# Francisella tularensis Uncharacterized protein (FTN_1083) [A0Q6V4]

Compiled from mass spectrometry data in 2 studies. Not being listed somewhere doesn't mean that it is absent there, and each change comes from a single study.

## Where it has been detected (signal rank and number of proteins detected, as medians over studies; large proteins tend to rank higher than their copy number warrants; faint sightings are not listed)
  cultured cells  rank 790 of 1300 (1 study)

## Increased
  lpxD1 null mutant vs wild type, both at 18 °C [membrane-enriched fraction of Francisella tularensis subsp. novicida U112 cultures]: 3.8× (n=3)
  lpxD1 null mutant vs wild type, both at 21 °C [membrane-enriched fraction of Francisella tularensis subsp. novicida U112 cultures]: 5.7× (n=3)
  lpxD1 null mutant vs wild type, both at 25 °C [membrane-enriched fraction of Francisella tularensis subsp. novicida U112 cultures]: 4.8× (n=3)